Title: Fgf8 – Fibroblast growth factor 8 in Mus musculus

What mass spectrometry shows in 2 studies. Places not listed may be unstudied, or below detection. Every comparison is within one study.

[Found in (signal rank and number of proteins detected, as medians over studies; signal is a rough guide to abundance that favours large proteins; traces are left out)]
- anterior presomitic mesoderm: rank 2900 of 7800 (1 study)
- posterior presomitic mesoderm: rank 3900 of 7800 (1 study)
- somites: rank 5400 of 7800 (1 study)

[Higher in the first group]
- mouse embryonic stem cell-derived gastruloids; 96 h vs 0 h: quantified only in 96 h (n=3)
- mouse embryonic stem cell-derived gastruloids; 120 h vs 0 h: quantified only in 120 h (n=3)